Amuc_1880 (Isocitrate dehydrogenase), Akkermansia muciniphila

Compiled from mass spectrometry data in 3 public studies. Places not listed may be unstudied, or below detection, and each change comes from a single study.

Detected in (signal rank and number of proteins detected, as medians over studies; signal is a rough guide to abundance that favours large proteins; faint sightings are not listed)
- cultured cells | rank 360 of 1100 (2 studies, 310 to 410)

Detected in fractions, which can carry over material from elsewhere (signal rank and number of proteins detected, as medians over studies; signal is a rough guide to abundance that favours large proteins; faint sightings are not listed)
- cultured cells, EV-free supernatant | rank 110 of 1000 (1 study)

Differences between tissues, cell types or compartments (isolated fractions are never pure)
- extracellular vesicles vs EV-free supernatant, in secreted fractions of Akkermansia muciniphila culture medium: 200x lower (n=3)